Protein abundance in mouse mIMCD-3 inner medullary collecting duct cells under normoxia [1-423 of 4660]

mIMCD-3 is a mouse cell line derived from the inner medullary collecting duct of the kidney. These ciliated tubular epithelial cells were grown under normal oxygen, and the whole-cell proteome was measured by label-free mass spectrometry. They served as the reference for a study of how low oxygen alters the cells and their mRNA-bound proteins.

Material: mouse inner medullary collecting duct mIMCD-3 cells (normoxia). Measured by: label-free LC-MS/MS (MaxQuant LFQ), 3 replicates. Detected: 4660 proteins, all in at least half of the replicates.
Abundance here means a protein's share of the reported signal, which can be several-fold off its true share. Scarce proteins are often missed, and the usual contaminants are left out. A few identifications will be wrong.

Actb (Actin, cytoplasmic 1): 2%; Myh9 (Myosin-9): 1.1%; Hspa8 (Heat shock cognate 71 kDa protein): 0.76%; H2bc7 (Histone H2B type 1-F/J/L): 0.76%; Vim (Vimentin): 0.74%; Hsp90ab1 (Heat shock protein HSP 90-beta): 0.66%; Ahnak (AHNAK nucleoprotein): 0.64%; Plec (Plectin): 0.61%; H3c2 (Histone H3.2): 0.59%; H4c1 (Histone H4): 0.59%; H1-2 (Histone H1.2): 0.57%; Eef2 (Elongation factor 2): 0.56%; Hnrnpu (Heterogeneous nuclear ribonucleoprotein U): 0.56%; Hspd1 (60 kDa heat shock protein, mitochondrial): 0.55%; Hsp90b1 (Endoplasmin): 0.53%; Tuba1b (Tubulin alpha-1B chain): 0.5%; Atp5f1b (ATP synthase F(1) complex catalytic subunit beta, mitochondrial): 0.5%; Hspa5 (Endoplasmic reticulum chaperone BiP): 0.49%; Tubb4b/Tubb4a (Tubulin beta-4B chain): 0.49%; Eef1a1 (Elongation factor 1-alpha 1): 0.49%; Tpm3-rs7 (Tropomyosin 3, related sequence 7): 0.46%; Atp5f1a (ATP synthase F(1) complex subunit alpha, mitochondrial): 0.45%; H2ac20/Hist2h2aa1 (Histone H2A type 2-C): 0.44%; Gapdh (Glyceraldehyde-3-phosphate dehydrogenase): 0.44%; Hnrnpa2b1 (Heterogeneous nuclear ribonucleoproteins A2/B1): 0.43%; Ppia (Peptidyl-prolyl cis-trans isomerase A): 0.4%; Pdia3 (Protein disulfide-isomerase A3): 0.4%.
Hsp90aa1 (Heat shock protein HSP 90-alpha): 0.39%; Hnrnpa1 (Heterogeneous nuclear ribonucleoprotein A1): 0.39%; Mdh2 (Malate dehydrogenase, mitochondrial): 0.39%; Ncl (Nucleolin): 0.37%; Npm1 (Nucleophosmin): 0.37%; Flna (Filamin-A): 0.36%; Pkm (Pyruvate kinase PKM): 0.36%; Shmt2 (Serine hydroxymethyltransferase, mitochondrial): 0.34%; Eno1 (Alpha-enolase): 0.33%; Cltc (Clathrin heavy chain 1): 0.31%; Anxa2 (Annexin A2): 0.31%; Hspa9 (Stress-70 protein, mitochondrial): 0.3%; Rpl4 (Large ribosomal subunit protein uL4): 0.29%; Flnb (Filamin-B): 0.29%; Hnrnpk (Heterogeneous nuclear ribonucleoprotein K): 0.28%; Cct2 (T-complex protein 1 subunit beta): 0.28%; Sfpq (Splicing factor, proline- and glutamine-rich): 0.28%; Hnrnpa3 (Heterogeneous nuclear ribonucleoprotein A3): 0.28%; Actn4 (Alpha-actinin-4): 0.27%; Rps8 (Small ribosomal subunit protein eS8): 0.27%; Lmnb1 (Lamin-B1): 0.27%; Hnrnpab (Heterogeneous nuclear ribonucleoprotein A/B): 0.27%; Tkt (Transketolase): 0.27%; H1-5 (Histone H1.5): 0.27%; Eif4a1 (Eukaryotic initiation factor 4A-I): 0.26%; Eprs1 (Bifunctional glutamate/proline--tRNA ligase): 0.25%; Rpl3 (Large ribosomal subunit protein uL3): 0.25%.
Vcp (Transitional endoplasmic reticulum ATPase): 0.25%; Rps4x (Small ribosomal subunit protein eS4): 0.25%; Hmgb1 (High mobility group protein B1): 0.25%; P4hb (Protein disulfide-isomerase): 0.24%; Stip1 (Stress-induced-phosphoprotein 1): 0.24%; Ywhaz (14-3-3 protein zeta/delta): 0.24%; Ddx5 (Probable ATP-dependent RNA helicase DDX5): 0.24%; Aco2 (Aconitate hydratase, mitochondrial): 0.24%; Rps3a (Small ribosomal subunit protein eS1): 0.24%; Cct8 (T-complex protein 1 subunit theta): 0.23%; Lmna (Prelamin-A/C): 0.23%; Phgdh (D-3-phosphoglycerate dehydrogenase): 0.23%; Dhx9 (ATP-dependent RNA helicase A): 0.23%; Cse1l (Exportin-2): 0.22%; Rpsa (Small ribosomal subunit protein uS2): 0.22%; Cfl1 (Cofilin-1): 0.22%; Actc1/Acta1/Actg2/… (Actin, alpha cardiac muscle 1): 0.22%; Cald1 (Caldesmon 1): 0.22%; Hnrnpm (Heterogeneous nuclear ribonucleoprotein M): 0.22%; Fasn (Fatty acid synthase): 0.21%; Rpl7 (Large ribosomal subunit protein uL30): 0.21%; Rpl5 (Large ribosomal subunit protein uL18): 0.21%; Ran (GTP-binding nuclear protein Ran): 0.21%; Hnrnpl (Heterogeneous nuclear ribonucleoprotein L): 0.21%; Msn (Moesin): 0.21%; Dync1h1 (Cytoplasmic dynein 1 heavy chain 1): 0.21%; Myof (Myoferlin): 0.21%.
Tpr (Nucleoprotein TPR): 0.2%; Rpl7a (Large ribosomal subunit protein eL8): 0.2%; Rpl13 (Large ribosomal subunit protein eL13): 0.2%; Top2a (DNA topoisomerase 2-alpha): 0.2%; Ywhae (14-3-3 protein epsilon): 0.19%; Rps11 (Small ribosomal subunit protein uS17): 0.19%; Hist1h2ap/Hist1h2ao/Hist1h2an/… (Histone H2A type 1-P): 0.19%; Hspb1 (Heat shock protein beta-1): 0.19%; Eef1d (Elongation factor 1-delta): 0.19%; Rps2 (Small ribosomal subunit protein uS5): 0.19%; Eef1g (Elongation factor 1-gamma): 0.19%; Krt18 (Keratin, type I cytoskeletal 18): 0.19%; Rps3 (Small ribosomal subunit protein uS3): 0.18%; Rpl10/Rpl10l (Large ribosomal subunit protein uL16): 0.18%; Cct3 (T-complex protein 1 subunit gamma): 0.18%; Hspe1 (10 kDa heat shock protein, mitochondrial): 0.18%; Ywhaq (14-3-3 protein theta): 0.18%; H1-4 (Histone H1.4): 0.17%; Tpi1 (Triosephosphate isomerase): 0.17%; Got2 (Aspartate aminotransferase, mitochondrial): 0.17%; Actn1 (Alpha-actinin-1): 0.17%; Cct6a (T-complex protein 1 subunit zeta): 0.17%; Rpl8 (Large ribosomal subunit protein uL2): 0.17%; Mybbp1a (Myb-binding protein 1A): 0.17%; Ddx21 (Nucleolar RNA helicase 2): 0.17%; Anxa1 (Annexin A1): 0.17%; Aldoa (Fructose-bisphosphate aldolase A): 0.17%.
Tcp1 (T-complex protein 1 subunit alpha): 0.17%; Hnrnpf (Heterogeneous nuclear ribonucleoprotein F): 0.17%; Rpl6 (Large ribosomal subunit protein eL6): 0.16%; Cct5 (T-complex protein 1 subunit epsilon): 0.16%; Ddx39a (ATP-dependent RNA helicase DDX39A): 0.16%; Pcna (Proliferating cell nuclear antigen): 0.16%; Sptbn1 (Spectrin beta chain, non-erythrocytic 1): 0.16%; Rps7 (Small ribosomal subunit protein eS7): 0.16%; Eif3a (Eukaryotic translation initiation factor 3 subunit A): 0.16%; Ganab (Neutral alpha-glucosidase AB): 0.16%; Anxa3 (Annexin A3): 0.16%; Rps6 (Small ribosomal subunit protein eS6): 0.16%; Kpnb1 (Importin subunit beta-1): 0.16%; Myl6 (Myosin light polypeptide 6): 0.16%; H1-1 (Histone H1.1): 0.16%; Tpm4 (Tropomyosin alpha-4 chain): 0.16%; Rps18 (Small ribosomal subunit protein uS13): 0.15%; Flnc (Filamin-C): 0.15%; Pgam1 (Phosphoglycerate mutase 1): 0.15%; Tmpo (Lamina-associated polypeptide 2, isoforms alpha/zeta): 0.15%; Hnrnpc (Heterogeneous nuclear ribonucleoproteins C1/C2): 0.15%; Rack1 (Small ribosomal subunit protein RACK1): 0.15%; Matr3 (Matrin-3): 0.15%; Nono (Non-POU domain-containing octamer-binding protein): 0.15%; Cs (Citrate synthase, mitochondrial): 0.15%; Mcm3 (DNA replication licensing factor MCM3): 0.15%; Slc25a5 (ADP/ATP translocase 2): 0.15%.
Hspa4 (Heat shock 70 kDa protein 4): 0.15%; Cct4 (T-complex protein 1 subunit delta): 0.15%; Tpm1 (Tropomyosin 1, alpha): 0.15%; Cct7 (T-complex protein 1 subunit eta): 0.15%; Myh10 (Myosin-10): 0.15%; Nme2 (Nucleoside diphosphate kinase B): 0.15%; Tln1 (Talin-1): 0.14%; Lars1 (Leucine--tRNA ligase, cytoplasmic): 0.14%; Pabpc1 (Polyadenylate-binding protein 1): 0.14%; Lgals1 (Galectin-1): 0.14%; Ptbp1 (Polypyrimidine tract-binding protein 1): 0.14%; Tagln2 (Transgelin-2): 0.14%; Fbl (rRNA 2'-O-methyltransferase fibrillarin): 0.14%; Mcm7 (DNA replication licensing factor MCM7): 0.14%; Glud1 (Glutamate dehydrogenase 1, mitochondrial): 0.13%; Tubb5 (Tubulin beta-5 chain): 0.13%; Krt8 (Keratin, type II cytoskeletal 8): 0.13%; Sptan1 (Spectrin alpha chain, non-erythrocytic 1): 0.13%; H1-0 (Histone H1.0): 0.13%; Pa2g4 (Proliferation-associated protein 2G4): 0.13%; Rpl21 (Large ribosomal subunit protein eL21): 0.13%; Rps12 (Small ribosomal subunit protein eS12): 0.13%; Prpf19 (Pre-mRNA-processing factor 19): 0.13%; Rpl18 (Large ribosomal subunit protein eL18): 0.13%; Pdia6 (Protein disulfide-isomerase A6): 0.13%; Rpl19 (Large ribosomal subunit protein eL19): 0.13%; Mcm5 (DNA replication licensing factor MCM5): 0.13%.
Pgk1 (Phosphoglycerate kinase 1): 0.13%; Wdr1 (WD repeat-containing protein 1): 0.13%; Prpf8 (Pre-mRNA-processing-splicing factor 8): 0.13%; Rpl15 (Large ribosomal subunit protein eL15): 0.13%; Ogdh (2-oxoglutarate dehydrogenase complex component E1): 0.13%; Atp1a1 (Sodium/potassium-transporting ATPase subunit alpha-1): 0.12%; Mcm6 (DNA replication licensing factor MCM6): 0.12%; Hnrnpd (Heterogeneous nuclear ribonucleoprotein D0): 0.12%; Hmgb2 (High mobility group protein B2): 0.12%; Phb1 (Prohibitin 1): 0.12%; Mki67 (Proliferation marker protein Ki-67): 0.12%; Pfn1 (Profilin-1): 0.12%; Itgb1 (Integrin beta-1): 0.12%; Mcm2 (DNA replication licensing factor MCM2): 0.12%; Snd1 (Staphylococcal nuclease domain-containing protein 1): 0.12%; Sf3b3 (Splicing factor 3B subunit 3): 0.12%; Trp53 (Cellular tumor antigen p53): 0.12%; Ssb (Lupus La protein homolog): 0.12%; Khsrp (Far upstream element-binding protein 2): 0.12%; Hnrnph1 (Heterogeneous nuclear ribonucleoprotein H): 0.12%; Acly (ATP-citrate synthase): 0.12%; Numa1 (Nuclear mitotic apparatus protein 1): 0.11%; Rps14 (Small ribosomal subunit protein uS11): 0.11%; Trim28 (Transcription intermediary factor 1-beta): 0.11%; Snrnp200 (U5 small nuclear ribonucleoprotein 200 kDa helicase): 0.11%; Coro1c (Coronin-1C): 0.11%; Ywhag (14-3-3 protein gamma): 0.11%.
Rplp1 (Large ribosomal subunit protein P1): 0.11%; Mcm4 (DNA replication licensing factor MCM4): 0.11%; Srsf3 (Serine/arginine-rich splicing factor 3): 0.11%; Rpl12 (Large ribosomal subunit protein uL11): 0.11%; Rps5 (Small ribosomal subunit protein uS7): 0.11%; Nop56 (Nucleolar protein 56): 0.11%; Aldh18a1 (Delta-1-pyrroline-5-carboxylate synthase): 0.11%; Rpl26 (Large ribosomal subunit protein uL24): 0.11%; Rpl18a (Large ribosomal subunit protein eL20): 0.11%; Rps16 (Small ribosomal subunit protein uS9): 0.11%; Gdi2 (Rab GDP dissociation inhibitor beta): 0.11%; Ldha (L-lactate dehydrogenase A chain): 0.11%; Rps19 (Small ribosomal subunit protein eS19): 0.11%; Srsf1 (Serine/arginine-rich splicing factor 1): 0.11%; Rplp0 (Large ribosomal subunit protein uL10): 0.11%; Rpl11 (Large ribosomal subunit protein uL5): 0.11%; Rps13 (Small ribosomal subunit protein uS15): 0.11%; Hnrnpul2 (Heterogeneous nuclear ribonucleoprotein U-like protein 2): 0.11%; Rpl30 (Large ribosomal subunit protein eL30): 0.11%; Smarca5 (SWI/SNF-related matrix-associated actin-dependent regulator of chromatin subfamily A member 5): 0.11%; Pcbp2 (Poly(rC)-binding protein 2): 0.11%; Hadha (Trifunctional enzyme subunit alpha, mitochondrial): 0.11%; Pdia4 (Protein disulfide-isomerase A4): 0.11%; Rpl17 (Large ribosomal subunit protein uL22): 0.11%; Fn1 (Fibronectin): 0.11%; Prdx1 (Peroxiredoxin-1): 0.11%; Tardbp (TAR DNA-binding protein 43): 0.1%.
Myo1c (Unconventional myosin-Ic): 0.1%; Phb2 (Prohibitin-2): 0.1%; Rpl10a (Large ribosomal subunit protein uL1): 0.1%; Rps9 (Small ribosomal subunit protein uS4): 0.1%; Lonp1 (Lon protease homolog, mitochondrial): 0.1%; Uba1 (Ubiquitin-like modifier-activating enzyme 1): 0.1%; Ddx3x (ATP-dependent RNA helicase DDX3X): 0.1%; Iars1 (Isoleucine--tRNA ligase, cytoplasmic): 0.1%; Nes (Nestin): 0.1%; Rpl13a (Large ribosomal subunit protein uL13): 0.099%; Ranbp2 (E3 SUMO-protein ligase RanBP2): 0.099%; Rpl27 (Large ribosomal subunit protein eL27): 0.099%; Iqgap1 (Ras GTPase-activating-like protein IQGAP1): 0.099%; Anxa5 (Annexin A5): 0.098%; Rpl32 (Large ribosomal subunit protein eL32): 0.097%; Eftud2 (116 kDa U5 small nuclear ribonucleoprotein component): 0.097%; Cnbp (CCHC-type zinc finger nucleic acid binding protein): 0.095%; Rplp2 (Large ribosomal subunit protein P2): 0.093%; Gnb2 (Guanine nucleotide-binding protein G(I)/G(S)/G(T) subunit beta-2): 0.093%; Uqcrc1 (Cytochrome b-c1 complex subunit 1, mitochondrial): 0.092%; Trap1 (Heat shock protein 75 kDa, mitochondrial): 0.091%; Rpl23a (Large ribosomal subunit protein uL23): 0.091%; Rps17 (Small ribosomal subunit protein eS17): 0.091%; Idh2 (Isocitrate dehydrogenase [NADP], mitochondrial): 0.09%; S100a11 (Protein S100-A11): 0.09%; Vdac1 (Non-selective voltage-gated ion channel VDAC1): 0.09%; Rcc2 (Protein RCC2): 0.089%.
Cad (Multifunctional protein CAD): 0.089%; Aars1 (Alanine--tRNA ligase, cytoplasmic): 0.088%; Vars1 (Valine--tRNA ligase): 0.088%; Fubp1 (Far upstream element-binding protein 1): 0.086%; Rbbp4 (Histone-binding protein RBBP4): 0.086%; Hnrnpa0 (Heterogeneous nuclear ribonucleoprotein A0): 0.086%; Eif3b (Eukaryotic translation initiation factor 3 subunit B): 0.086%; Ppp2r1a (Serine/threonine-protein phosphatase 2A 65 kDa regulatory subunit A alpha isoform): 0.086%; Rars1 (Arginine--tRNA ligase, cytoplasmic): 0.085%; Esyt1 (Extended synaptotagmin-1): 0.085%; Ddb1 (DNA damage-binding protein 1): 0.085%; Sf3b1 (Splicing factor 3B subunit 1): 0.085%; Rpl14 (Large ribosomal subunit protein eL14): 0.085%; Rps27a/Ubb/Ubc (Ubiquitin-ribosomal protein eS31 fusion protein): 0.085%; G3bp1 (Ras GTPase-activating protein-binding protein 1): 0.084%; Vcl (Vinculin): 0.084%; Ppp1ca (Serine/threonine-protein phosphatase PP1-alpha catalytic subunit): 0.084%; Sars1 (Serine--tRNA ligase, cytoplasmic): 0.083%; Pck2 (Phosphoenolpyruvate carboxykinase [GTP], mitochondrial): 0.083%; Macroh2a1 (Core histone macro-H2A.1): 0.083%; Acadl (Long-chain specific acyl-CoA dehydrogenase, mitochondrial): 0.082%; Ddx1 (ATP-dependent RNA helicase DDX1): 0.081%; Eif3c (Eukaryotic translation initiation factor 3 subunit C): 0.081%; Rpl28 (Large ribosomal subunit protein eL28): 0.081%; Psmc4 (26S proteasome regulatory subunit 6B): 0.081%; Atic (Bifunctional purine biosynthesis protein ATIC): 0.08%; Rps21 (Small ribosomal subunit protein eS21): 0.08%.
Ahcy (Adenosylhomocysteinase): 0.08%; Calr (Calreticulin): 0.08%; Eif5a/Eif5a2 (Eukaryotic translation initiation factor 5A-1): 0.08%; Rpl9 (Large ribosomal subunit protein uL6): 0.08%; Hspg2 (Basement membrane-specific heparan sulfate proteoglycan core protein): 0.079%; Mars1 (Methionine--tRNA ligase, cytoplasmic): 0.079%; Eef1b (Elongation factor 1-beta): 0.079%; Rpl23 (Large ribosomal subunit protein uL14): 0.078%; Rpn1 (Dolichyl-diphosphooligosaccharide--protein glycosyltransferase subunit 1): 0.078%; Akap12 (A-kinase anchor protein 12): 0.078%; Erh (Enhancer of rudimentary homolog): 0.078%; Srrm2 (Serine/arginine repetitive matrix protein 2): 0.078%; Baz1b (Tyrosine-protein kinase BAZ1B): 0.078%; Rbbp7 (Histone-binding protein RBBP7): 0.078%; Eif3i (Eukaryotic translation initiation factor 3 subunit I): 0.078%; Eif2s3y (Eukaryotic translation initiation factor 2 subunit 3, Y-linked): 0.077%; Gmps (GMP synthase [glutamine-hydrolyzing]): 0.077%; Psmc6 (26S proteasome regulatory subunit 10B): 0.077%; Septin7 (Septin-7): 0.077%; Serbp1 (SERPINE1 mRNA-binding protein 1): 0.076%; Rpl27a (Large ribosomal subunit protein uL15): 0.076%; Ranbp1 (Ran-specific GTPase-activating protein): 0.076%; Smchd1 (Structural maintenance of chromosomes flexible hinge domain-containing protein 1): 0.076%; Actr3 (Actin-related protein 3): 0.076%; Rsl1d1 (Ribosomal L1 domain-containing protein 1): 0.075%; H1-3 (Histone H1.3): 0.075%; Immt (MICOS complex subunit Mic60): 0.075%.
Cbx3 (Chromobox protein homolog 3): 0.075%; Rps20 (Small ribosomal subunit protein uS10): 0.075%; Rpl22 (Large ribosomal subunit protein eL22): 0.075%; Eif4a3 (Eukaryotic initiation factor 4A-III): 0.075%; Eif2s1 (Eukaryotic translation initiation factor 2 subunit 1): 0.074%; Pcbp1 (Poly(rC)-binding protein 1): 0.074%; Rbmxl1 (RNA binding motif protein, X-linked-like-1): 0.074%; Top1 (DNA topoisomerase 1): 0.074%; Fdps (Farnesyl pyrophosphate synthase): 0.073%; Psat1 (Phosphoserine aminotransferase): 0.073%; Sdha (Succinate dehydrogenase [ubiquinone] flavoprotein subunit, mitochondrial): 0.073%; Tcof1 (Treacle protein): 0.072%; Rbm3 (RNA-binding protein 3): 0.072%; Atp5if1 (ATPase inhibitor, mitochondrial): 0.072%; Syncrip (Heterogeneous nuclear ribonucleoprotein Q): 0.071%; Serpinh1 (Serpin H1): 0.071%; Hsph1 (Heat shock protein 105 kDa): 0.071%; Eif4g1 (Eukaryotic translation initiation factor 4 gamma 1): 0.071%; Ywhah (14-3-3 protein eta): 0.071%; Slc25a3 (Solute carrier family 25 member 3): 0.071%; Lrpprc (Leucine-rich PPR motif-containing protein, mitochondrial): 0.071%; Gstp1 (Glutathione S-transferase P 1): 0.071%; Ruvbl2 (RuvB-like 2): 0.071%; Hdlbp (Vigilin): 0.071%; Bclaf1 (Bcl-2-associated transcription factor 1): 0.07%; Dld (Dihydrolipoyl dehydrogenase, mitochondrial): 0.07%; H3-3a/H3-5 (Histone H3.3): 0.07%.
Uggt1 (UDP-glucose:glycoprotein glucosyltransferase 1): 0.07%; Sf3b2 (Splicing factor 3B subunit 2): 0.07%; Rpl24 (Large ribosomal subunit protein eL24): 0.07%; Nop58 (Nucleolar protein 58): 0.07%; Pfas (Phosphoribosylformylglycinamidine synthase): 0.069%; Ruvbl1 (RuvB-like 1): 0.069%; Copa (Coatomer subunit alpha): 0.069%; Hyou1 (Hypoxia up-regulated protein 1): 0.069%; Rps25 (Small ribosomal subunit protein eS25): 0.069%; Dazap1 (DAZ-associated protein 1): 0.069%; Prkcsh (Glucosidase 2 subunit beta): 0.068%; Psma1 (Proteasome subunit alpha type-1): 0.068%; Eif3d (Eukaryotic translation initiation factor 3 subunit D): 0.068%; Psmc2 (26S proteasome regulatory subunit 7): 0.068%; Itga3 (Integrin alpha-3): 0.068%; Dars1 (Aspartate--tRNA ligase, cytoplasmic): 0.067%; Slc3a2 (Amino acid transporter heavy chain SLC3A2): 0.067%; Supt16h (FACT complex subunit SPT16): 0.067%; Tufm (Elongation factor Tu, mitochondrial): 0.067%; Tmsb10 (Thymosin beta-10): 0.067%; Rps23 (Small ribosomal subunit protein uS12): 0.066%; Csnk2a1 (Casein kinase II subunit alpha): 0.066%; Tpm3 (Tropomyosin 3, gamma): 0.066%; Epb41l2 (Band 4.1-like protein 2): 0.066%; Upf1 (Regulator of nonsense transcripts 1): 0.066%; Snrpd3 (Small nuclear ribonucleoprotein Sm D3): 0.066%; Myg1 (MYG1 exonuclease): 0.066%.
Rpl36 (Large ribosomal subunit protein eL36): 0.065%; Parp1 (Poly [ADP-ribose] polymerase): 0.065%; Rpl29 (Large ribosomal subunit protein eL29): 0.065%; Ctnna1 (Catenin alpha-1): 0.065%; Mthfd1 (C-1-tetrahydrofolate synthase, cytoplasmic): 0.065%; Atp5po (ATP synthase peripheral stalk subunit OSCP, mitochondrial): 0.065%; Lasp1 (LIM and SH3 domain protein 1): 0.064%; Dhx15 (ATP-dependent RNA helicase DHX15): 0.064%; Ptma (Prothymosin alpha): 0.064%; Rbm14 (RNA-binding protein 14): 0.064%; Arhgdia (Rho GDP-dissociation inhibitor 1): 0.064%; Snrpd2 (Small nuclear ribonucleoprotein Sm D2): 0.064%; Ybx1 (Y-box-binding protein 1): 0.064%; Kars1 (Lysine--tRNA ligase): 0.064%; Gcn1 (Stalled ribosome sensor GCN1): 0.064%; Ywhab (14-3-3 protein beta/alpha): 0.064%; Ak2 (Adenylate kinase 2, mitochondrial): 0.064%; Cyb5r3 (NADH-cytochrome b5 reductase 3): 0.063%; Psmc5 (26S proteasome regulatory subunit 8): 0.063%; Gspt1/Gspt2 (Eukaryotic peptide chain release factor GTP-binding subunit ERF3A): 0.063%; Acadvl (Very long-chain specific acyl-CoA dehydrogenase, mitochondrial): 0.063%; Atp5f1c (ATP synthase F(1) complex subunit gamma, mitochondrial): 0.063%; Septin11 (Septin-11): 0.063%; Hint1 (Adenosine 5'-monophosphoramidase HINT1): 0.063%; St13 (Hsc70-interacting protein): 0.062%; Srsf7 (Serine/arginine-rich splicing factor 7): 0.062%; Septin2 (Septin-2): 0.062%.
Myef2 (Myelin expression factor 2): 0.062%; Tars1 (Threonine--tRNA ligase 1, cytoplasmic): 0.061%; Smc3 (Structural maintenance of chromosomes protein 3): 0.061%; Pitrm1 (Presequence protease, mitochondrial): 0.061%; Chd4 (Chromodomain-helicase-DNA-binding protein 4): 0.061%; Ddx17 (Probable ATP-dependent RNA helicase DDX17): 0.061%; Etfa (Electron transfer flavoprotein subunit alpha, mitochondrial): 0.06%; Fkbp4 (Peptidyl-prolyl cis-trans isomerase FKBP4): 0.06%; Lrrc59 (Leucine-rich repeat-containing protein 59): 0.06%; Rps15a (Small ribosomal subunit protein uS8): 0.06%; Thrap3 (Thyroid hormone receptor-associated protein 3): 0.06%; Fus (RNA-binding protein FUS): 0.06%; Dnmt1 (DNA (cytosine-5)-methyltransferase 1): 0.06%; Rpl31 (Large ribosomal subunit protein eL31): 0.06%; Set (Protein SET): 0.06%; Fxr1 (RNA-binding protein FXR1): 0.06%; Ptges3 (Prostaglandin E synthase 3): 0.059%; Smc1a (Structural maintenance of chromosomes protein 1A): 0.059%; Ktn1 (Kinectin 1): 0.059%; Nasp (Nuclear autoantigenic sperm protein): 0.059%; Paics (Bifunctional phosphoribosylaminoimidazole carboxylase/phosphoribosylaminoimidazole succinocarboxamide synthetase): 0.059%; Tpp2 (Tripeptidyl-peptidase 2): 0.058%; Sarnp (SAP domain-containing ribonucleoprotein): 0.058%; Ap2b1 (AP-2 complex subunit beta): 0.058%; Tjp1 (Tight junction protein 1): 0.058%; Nars1 (Asparagine--tRNA ligase, cytoplasmic): 0.058%; Pdlim1 (PDZ and LIM domain protein 1): 0.058%.
Rpl35 (Large ribosomal subunit protein uL29): 0.057%; Ckap4 (Cytoskeleton-associated protein 4): 0.057%; Psmd11 (26S proteasome non-ATPase regulatory subunit 11): 0.057%; Cox6b1 (Cytochrome c oxidase subunit 6B1): 0.057%; Gm6793 (Heterogeneous nuclear ribonucleoprotein A3): 0.057%; Eif3l (Eukaryotic translation initiation factor 3 subunit L): 0.056%; Gars1 (Glycine--tRNA ligase): 0.056%; Rps29 (Small ribosomal subunit protein uS14): 0.056%; Atp2a2 (Sarcoplasmic/endoplasmic reticulum calcium ATPase 2): 0.056%; Hdgf (Hepatoma-derived growth factor): 0.056%; Ddx39b (Spliceosome RNA helicase Ddx39b): 0.056%; Aimp1 (Aminoacyl tRNA synthase complex-interacting multifunctional protein 1): 0.056%; Naa15 (N-alpha-acetyltransferase 15, NatA auxiliary subunit): 0.056%; Gpi (Glucose-6-phosphate isomerase): 0.056%; Rtcb (RNA-splicing ligase RtcB homolog): 0.055%; Akr1b1 (Aldo-keto reductase family 1 member B1): 0.055%; Rps10 (Small ribosomal subunit protein eS10): 0.055%; Prdx2 (Peroxiredoxin-2): 0.055%.

Cytoskeletal proteins lead the list, with actin, non-muscle myosin-9, vimentin, plectin and AHNAK near the top, followed by chaperones and core histones. Several heterogeneous nuclear ribonucleoproteins and nucleolin rank high as well, which fits cells that are actively growing and dividing in culture.